DDX51 (DEAD-box helicase 51) in Chlorocebus sabaeus [A0A0D9S5M5]

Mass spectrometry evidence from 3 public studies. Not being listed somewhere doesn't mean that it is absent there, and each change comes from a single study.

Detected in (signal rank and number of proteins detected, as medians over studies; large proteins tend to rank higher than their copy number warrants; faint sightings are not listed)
- Vero E6 cells: #2300 of 6100 (1 study)
- COS-7 cells: #2700 of 7900 (1 study)
- Vero E6 cells (Chlorocebus sabaeus with Severe acute respiratory syndrome coronavirus 2): #2200 of 5300 (2 studies, 2100 to 2400)